# Rattus norvegicus Plekhf1 – Pleckstrin homology domain-containing family F member 1

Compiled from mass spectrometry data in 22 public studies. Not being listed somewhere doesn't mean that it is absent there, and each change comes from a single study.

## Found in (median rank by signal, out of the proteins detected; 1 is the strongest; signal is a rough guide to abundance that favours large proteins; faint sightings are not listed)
- kidney; #1300 of 7300 (3 studies, 1100 to 1900)
- spinal cord; #1800 of 5700 (4 studies, 710 to 2700)
- lung; #2000 of 6400 (2 studies, 1200 to 2700)
- spleen; #1400 of 2600 (1 study)
- testis; #1600 of 2900 (1 study)
- right atrium; #2300 of 5700 (1 study)
- lateral septum; #1900 of 3800 (1 study)
- astrocytes; #1900 of 3700 (1 study)
- cerebellar white matter; #2300 of 4900 (1 study)
- left atrium; #2500 of 5600 (1 study)
- glomerulus; #2600 of 6200 (1 study)
- bone marrow mesenchymal stromal cells; #2900 of 7300 (1 study)
- submandibular gland; #2300 of 4700 (1 study)
- kidney tubules; #2700 of 5900 (1 study)
- left ventricle; #2600 of 5400 (1 study)
- right ventricle; #2600 of 5300 (1 study)
- cerebellum molecular layer; #3000 of 5100 (1 study)
- trigeminal ganglion; #2900 of 4800 (1 study)
- heart; #3300 of 5500 (4 studies, 2400 to 3800)
- NR8383 cells; #3700 of 6000 (1 study)
- primitive heart tube; #4500 of 7100 (1 study)
- heart primordium; #4600 of 7200 (1 study)

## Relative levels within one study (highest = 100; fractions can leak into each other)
- kidney 100, lung 64, spleen 44, testis 30, down to liver 22

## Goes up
- 3 days of differentiation vs undifferentiated myoblasts [membrane-enriched fraction of rat L6 myoblast cell line differentiated into myotubes]: 1.5x (n=3)
- 7-day myotubes vs undifferentiated myoblasts [membrane-enriched fraction of rat L6 myoblast cell line differentiated into myotubes]: 2.1x (n=3)

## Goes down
- iE-DAP with CDX vs iE-DAP alone [rat alveolar macrophage NR8383 cells]: 2x (n=4)